## Proximity interactome of a SUMOylation-site mutant of PML fused to TurboID in human U2OS cells

PML, the scaffold of PML nuclear bodies, is itself modified by SUMO, and this modification helps recruit many partners. Here the bait was PML isoform IVa carrying the 3MAS mutations, which remove its main SUMO acceptor sites, fused to the biotin ligase TurboID and stably expressed in U2OS cells. After 2 h with biotin, labelled proteins were captured with streptavidin and compared with pull-downs from cells expressing TurboID alone.

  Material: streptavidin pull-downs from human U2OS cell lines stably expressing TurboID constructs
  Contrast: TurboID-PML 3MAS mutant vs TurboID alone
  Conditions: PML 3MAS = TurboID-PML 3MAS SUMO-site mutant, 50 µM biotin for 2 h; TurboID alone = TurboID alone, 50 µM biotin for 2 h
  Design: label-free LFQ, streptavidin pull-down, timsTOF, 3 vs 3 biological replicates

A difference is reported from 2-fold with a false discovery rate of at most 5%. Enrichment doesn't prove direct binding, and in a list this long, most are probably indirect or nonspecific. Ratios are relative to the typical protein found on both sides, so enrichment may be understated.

Of 405 proteins tested, 117 were enriched.

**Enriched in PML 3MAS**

| symbol | accession | protein name | factor | replicates agreeing |
| --- | --- | --- | --- | --- |
| ZNF609 | O15014 | Zinc finger protein 609 | 370x | 3/3 |
| YEATS2 | Q9ULM3 | YEATS domain-containing protein 2 | 370x | 3/3 |
| CCNT1 | O60563 | Cyclin-T1 | 33x | 3/3 |
| GPKOW | Q92917 | G-patch domain and KOW motifs-containing protein | 23x | 3/3 |
| RBM12 | Q9NTZ6 | RNA-binding protein 12 | 23x | 3/3 |
| PAPOLG | Q9BWT3 | Poly(A) polymerase gamma | 19x | 3/3 |
| USP7 | Q93009 | Ubiquitin carboxyl-terminal hydrolase 7 | 15x | 3/3 |
| QSER1 | Q2KHR3 | Glutamine and serine-rich protein 1 | 15x | 3/3 |
| CDK7 | P50613 | Cyclin-dependent kinase 7 | 14x | 3/3 |
| NOSIP | Q9Y314 | Nitric oxide synthase-interacting protein | 13x | 3/3 |
| ANLN | Q9NQW6 | Anillin | 12x | 3/3 |
| MCM10 | Q7L590 | Protein MCM10 homolog | 11x | 3/3 |
| PHF21A | Q96BD5 | PHD finger protein 21A | 11x | 3/3 |
| STAT3 | P40763 | Signal transducer and activator of transcription 3 | 11x | 3/3 |
| HCFC1 | P51610 | Host cell factor 1 | 10x | 3/3 |
| TPX2 | Q9ULW0 | Targeting protein for Xklp2 | 9.3x | 3/3 |
| SUMO2 | P61956 | Small ubiquitin-related modifier 2 | 8.8x | 3/3 |
| PRPF4 | O43172 | U4/U6 small nuclear ribonucleoprotein Prp4 | 8.6x | 3/3 |
| RECQL | P46063 | ATP-dependent DNA helicase Q1 | 8.2x | 3/3 |
| ZNF281 | Q9Y2X9 | Zinc finger protein 281 | 8.2x | 3/3 |
| SART1 | O43290 | U4/U6.U5 tri-snRNP-associated protein 1 | 8x | 3/3 |
| TAF6 | P49848 | Transcription initiation factor TFIID subunit 6 | 7.9x | 3/3 |
| CACUL1 | Q86Y37 | CDK2-associated and cullin domain-containing protein 1 | 7.8x | 3/3 |
| SNW1 | Q13573 | SNW domain-containing protein 1 | 7.3x | 3/3 |
| WBP11 | Q9Y2W2 | WW domain-binding protein 11 | 6.9x | 3/3 |
| GTF2F2 | P13984 | General transcription factor IIF subunit 2 | 6.7x | 3/3 |
| MGA | Q8IWI9 | MAX gene-associated protein | 6.4x | 3/3 |
| SART3 | Q15020 | Spliceosome associated factor 3, U4/U6 recycling protein | 6.4x | 3/3 |
| NUP214 | P35658 | Nuclear pore complex protein Nup214 | 5.7x | 3/3 |
| SP2 | Q02086 | Transcription factor Sp2 | 5.6x | 3/3 |
| HNRNPM | P52272 | Heterogeneous nuclear ribonucleoprotein M | 5.5x | 3/3 |
| TLE3 | Q04726 | Transducin-like enhancer protein 3 | 5.3x | 3/3 |
| KNL1 | Q8NG31 | Outer kinetochore KNL1 complex subunit KNL1 | 5.1x | 3/3 |
| PCCA | P05165 | Propionyl-CoA carboxylase alpha chain, mitochondrial | 4.6x | 3/3 |
| IFI16 | Q16666 | Gamma-interferon-inducible protein 16 | 4.6x | 3/3 |
| JUNB | P17275 | Transcription factor JunB | 4.6x | 3/3 |
| FOXK1 | P85037 | Forkhead box protein K1 | 4.6x | 3/3 |
| RNMT | O43148 | mRNA cap guanine-N(7) methyltransferase | 4.5x | 3/3 |
| PMS1 | P54277 | PMS1 protein homolog 1 | 4.4x | 3/3 |
| GTF2A1 | P52655 | Transcription initiation factor IIA subunit 1 | 4.2x | 3/3 |
| TCF12 | Q99081 | Transcription factor 12 | 4.2x | 3/3 |
| DHX15 | O43143 | ATP-dependent RNA helicase DHX15 | 4.1x | 2/2 |
| SYMPK | Q92797 | Symplekin | 4.1x | 3/3 |
| RANBP2 | P49792 | E3 SUMO-protein ligase RanBP2 | 4x | 3/3 |
| NELFE | P18615 | Negative elongation factor E | 4x | 3/3 |
| UBA52/RPS27A/UBB/… | P62987 | Ubiquitin-ribosomal protein eL40 fusion protein | 3.7x | 3/3 |
| PRCC | Q92733 | Proline-rich protein PRCC | 3.7x | 3/3 |
| PCNP | Q8WW12 | PEST proteolytic signal-containing nuclear protein | 3.7x | 3/3 |
| MIOS | Q9NXC5 | GATOR2 complex protein MIOS | 3.6x | 3/3 |
| GTF2E1 | P29083 | General transcription factor IIE subunit 1 | 3.5x | 3/3 |
| MEF2D | Q14814 | Myocyte-specific enhancer factor 2D | 3.1x | 3/3 |
| PPP4R3B | Q5MIZ7 | Serine/threonine-protein phosphatase 4 regulatory subunit 3B | 2.9x | 3/3 |
| CEP85 | Q6P2H3 | Centrosomal protein of 85 kDa | 2.9x | 3/3 |
| SF1 | Q15637 | Splicing factor 1 | 2.8x | 3/3 |
| XAB2 | Q9HCS7 | Pre-mRNA-splicing factor SYF1 | 2.8x | 3/3 |
| CFDP1 | Q9UEE9 | Craniofacial development protein 1 | 2.8x | 3/3 |
| PSME3IP1 | Q9GZU8 | PSME3-interacting protein | 2.6x | 3/3 |
| NUP50 | Q9UKX7 | Nuclear pore complex protein Nup50 | 2.6x | 3/3 |
| ILKAP | Q9H0C8 | Integrin-linked kinase-associated serine/threonine phosphatase 2C | 2.6x | 3/3 |
| NONO | Q15233 | Non-POU domain-containing octamer-binding protein | 2.5x | 3/3 |
| TOX4 | O94842 | TOX high mobility group box family member 4 | 2.3x | 3/3 |
| TOX2 | Q96NM4 | TOX high mobility group box family member 2 | 2.2x | 3/3 |
| SF3B2 | Q13435 | Splicing factor 3B subunit 2 | 2.1x | 3/3 |

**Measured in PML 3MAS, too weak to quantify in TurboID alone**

| gene | protein id | name | replicates detected |
| --- | --- | --- | --- |
| BLM | P54132 | RecQ-like DNA helicase BLM | 3/3 |
| RMI1 | Q9H9A7 | RecQ-mediated genome instability protein 1 | 3/3 |
| EP400 | Q96L91 | E1A-binding protein p400 | 3/3 |
| ZMYM1 | Q5SVZ6 | Zinc finger MYM-type protein 1 | 3/3 |
| PML | P29590 | Protein PML | 3/3 |
| MED1 | Q15648 | Mediator of RNA polymerase II transcription subunit 1 | 3/3 |
| SUMO1 | P63165 | Small ubiquitin-related modifier 1 | 3/3 |
| NNMT | P40261 | Nicotinamide N-methyltransferase | 3/3 |
| ZNF608 | Q9ULD9 | Zinc finger protein 608 | 3/3 |
| SETX | Q7Z333 | Probable helicase senataxin | 3/3 |
| UBN1 | Q9NPG3 | Ubinuclein-1 | 3/3 |
| UBN2 | Q6ZU65 | Ubinuclein-2 | 3/3 |
| HIRA | P54198 | Protein HIRA | 3/3 |
| NFRKB | Q6P4R8 | Nuclear factor related to kappa-B-binding protein | 3/3 |
| KDM3B | Q7LBC6 | Lysine-specific demethylase 3B | 3/3 |
| SLX4 | Q8IY92 | Structure-specific endonuclease subunit SLX4 | 3/3 |
| NCOA1 | Q15788 | Nuclear receptor coactivator 1 | 3/3 |
| PPP1R10 | Q96QC0 | Serine/threonine-protein phosphatase 1 regulatory subunit 10 | 3/3 |
| LIN54 | Q6MZP7 | Protein lin-54 homolog | 3/3 |
| KIF18A | Q8NI77 | Kinesin-like protein KIF18A | 3/3 |
| PHF3 | Q92576 | PHD finger protein 3 | 3/3 |
| MMTAG2 | Q9BU76 | Multiple myeloma tumor-associated protein 2 | 3/3 |
| TLK2 | Q86UE8 | Serine/threonine-protein kinase tousled-like 2 | 3/3 |
| CWF19L2 | Q2TBE0 | CWF19-like protein 2 | 3/3 |
| SBNO1 | A3KN83 | Protein strawberry notch homolog 1 | 3/3 |
| RSBN1L | Q6PCB5 | Lysine-specific demethylase RSBN1L | 3/3 |
| TAF9 | Q16594 | Transcription initiation factor TFIID subunit 9 | 3/3 |
| CABIN1 | Q9Y6J0 | Calcineurin-binding protein cabin-1 | 3/3 |
| CREBBP | Q92793 | CREB-binding protein | 3/3 |
| BBX | Q8WY36 | HMG box transcription factor BBX | 3/3 |
| NCOA2 | Q15596 | Nuclear receptor coactivator 2 | 3/3 |
| CHD8 | Q9HCK8 | Chromodomain-helicase-DNA-binding protein 8 | 3/3 |
| CDC5L | Q99459 | Cell division cycle 5-like protein | 3/3 |
| BCOR | Q6W2J9 | BCL-6 corepressor | 3/3 |
| DDX42 | Q86XP3 | ATP-dependent RNA helicase DDX42 | 3/3 |
| MED15 | Q96RN5 | Mediator of RNA polymerase II transcription subunit 15 | 3/3 |
| KANSL3 | Q9P2N6 | KAT8 regulatory NSL complex subunit 3 | 3/3 |
| ATXN7 | O15265 | Ataxin-7 | 3/3 |
| SENP6 | Q9GZR1 | Sentrin-specific protease 6 | 3/3 |
| POLK | Q9UBT6 | DNA polymerase kappa | 3/3 |
| MED12 | Q93074 | Mediator of RNA polymerase II transcription subunit 12 | 3/3 |
| TET2 | Q6N021 | Methylcytosine dioxygenase TET2 | 3/3 |
| ERCC3 | P19447 | General transcription and DNA repair factor IIH helicase/translocase subunit XPB | 3/3 |
| WAC | Q9BTA9 | WW domain-containing adapter protein with coiled-coil | 3/3 |
| FOXM1 | Q08050 | Forkhead box protein M1 | 3/3 |
| NBN | O60934 | Nibrin | 3/3 |
| ESS2 | Q96DF8 | Splicing factor ESS-2 homolog | 3/3 |
| PRPF18 | Q99633 | Pre-mRNA-splicing factor 18 | 3/3 |
| DAXX | Q9UER7 | Death domain-associated protein 6 | 3/3 |
| BCL9 | O00512 | B-cell CLL/lymphoma 9 protein | 3/3 |
| SUPT20H | Q8NEM7 | Transcription factor SPT20 homolog | 3/3 |
| QRICH1 | Q2TAL8 | Transcriptional regulator QRICH1 | 3/3 |
| SMCHD1 | A6NHR9 | Structural maintenance of chromosomes flexible hinge domain-containing protein 1 | 3/3 |
| MED26 | O95402 | Mediator of RNA polymerase II transcription subunit 26 | 3/3 |

Transcription machinery (CDK7, cyclin T1, TAF6, TAF9, MED1, MED12), splicing factors and the HIRA histone chaperone complex (HIRA, UBN1, UBN2) are among the enriched proteins. SUMO1 and SUMO2 are still enriched, which may reflect the mutant bait joining nuclear bodies built by endogenous, SUMO-modified PML.